Title: Serum metabolites in MDA-MB-231 xenograft-bearing nude mice treated with 5-fluorouracil versus untreated

Female BALB/c nude mice carrying subcutaneous MDA-MB-231 triple-negative breast cancer xenografts were given 5-fluorouracil at 50 mg/kg intraperitoneally daily for five days, and untreated tumor-bearing mice served as controls. 5-Fluorouracil is a pyrimidine analogue that inhibits thymidylate synthase and is misincorporated into RNA and DNA. Serum collected at the end of the study was profiled by untargeted reversed-phase LC-MS in positive mode.

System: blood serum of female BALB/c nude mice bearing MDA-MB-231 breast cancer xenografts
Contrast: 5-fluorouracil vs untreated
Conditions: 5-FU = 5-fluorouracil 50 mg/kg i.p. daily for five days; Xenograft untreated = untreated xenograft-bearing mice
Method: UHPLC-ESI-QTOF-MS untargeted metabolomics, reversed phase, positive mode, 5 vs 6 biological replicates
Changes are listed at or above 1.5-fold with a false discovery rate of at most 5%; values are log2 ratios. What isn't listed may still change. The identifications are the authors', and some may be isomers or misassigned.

Of 89 compounds compared, 4 were higher and 2 lower in “5-FU” than in “Xenograft untreated”.

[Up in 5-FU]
Sphinganine — +1.8, 5/5 agree
Indolelactic acid — +0.8, 5/5 agree
Ornithine — +0.8, 5/5 agree
Phenylalanine — +0.7, 5/5 agree

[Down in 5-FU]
Xanthine — -1.6, 5/5 agree
GMP — -1.6, 5/5 agree

Among the purine-related metabolites, xanthine and GMP fell. Sphinganine, a precursor of sphingolipids, showed the largest rise, with smaller increases in ornithine, phenylalanine and indolelactic acid.